# Cytochrome c oxidase subunit 2 (cox2), Schizosaccharomyces pombe

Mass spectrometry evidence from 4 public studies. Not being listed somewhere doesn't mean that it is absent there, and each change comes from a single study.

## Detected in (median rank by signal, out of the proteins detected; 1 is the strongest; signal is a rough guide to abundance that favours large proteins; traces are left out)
• cultured cells; no. 860 of 2400 (3 studies, 600 to 1000)

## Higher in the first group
• Schizosaccharomyces pombe whole-cell lysates; phosphate-free medium for 8 h vs before starvation: 2.3-fold
• Schizosaccharomyces pombe whole-cell lysates; phosphate-free medium for 12 h vs before starvation: 2.5-fold
• Schizosaccharomyces pombe whole-cell lysates; phosphate-free medium for 24 h vs before starvation: 4.1-fold